== yata, N-terminal kinase-like protein in Drosophila melanogaster [Q9VAH7] ==

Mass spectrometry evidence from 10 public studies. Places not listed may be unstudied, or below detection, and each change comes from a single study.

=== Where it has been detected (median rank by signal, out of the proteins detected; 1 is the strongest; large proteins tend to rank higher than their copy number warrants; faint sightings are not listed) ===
  S2R+ cells — no. 440 of 4200 (1 study)
  larva — no. 2600 of 5000 (1 study)
  prepupa — no. 3200 of 6900 (1 study)
  testis — no. 3600 of 5700 (1 study)
  head — no. 3800 of 5800 (2 studies, 3700 to 3900)

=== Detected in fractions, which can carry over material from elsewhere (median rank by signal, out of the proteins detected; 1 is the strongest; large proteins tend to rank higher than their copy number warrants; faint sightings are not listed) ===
  L2-4 cells, soluble nuclear extract — no. 600 of 3800 (1 study)
  S2 cells, lipid droplets — no. 800 of 4100 (1 study)
  L2-4 cells, chromatin — no. 800 of 3400 (1 study)

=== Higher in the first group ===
  dissected guts of adult female Drosophila melanogaster; P. entomophila infection (16 h) vs uninfected: 2.5× (n=5)

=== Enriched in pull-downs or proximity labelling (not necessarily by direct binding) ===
  NeutrAvidin pull-downs of biotinylated proteins from fat body of Drosophila melanogaster larvae 6 h after wing imaginal disc ablation; cytosolic V5-TurboID vs lacZ without TurboID: quantified only in cytosolic V5-TurboID (n=3)
  immunoprecipitates from synaptosome preparations of adult Drosophila melanogaster heads; anti-BRP immunoprecipitation vs IgG control: 7× (n=4)